Title: DHX16 (DEAH-box helicase 16), Chlorocebus sabaeus [A0A0D9R7C7]

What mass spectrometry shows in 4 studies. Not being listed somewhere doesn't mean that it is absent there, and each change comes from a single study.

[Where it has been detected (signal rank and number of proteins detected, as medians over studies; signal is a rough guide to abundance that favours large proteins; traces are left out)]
Vero E6 cells | no. 1400 of 5100 (2 studies, 1100 to 1800)
Vero E6 cells (Chlorocebus sabaeus with Severe acute respiratory syndrome coronavirus 2) | no. 2000 of 4400 (3 studies, 1100 to 2900)
COS-7 cells | no. 3000 of 7900 (1 study)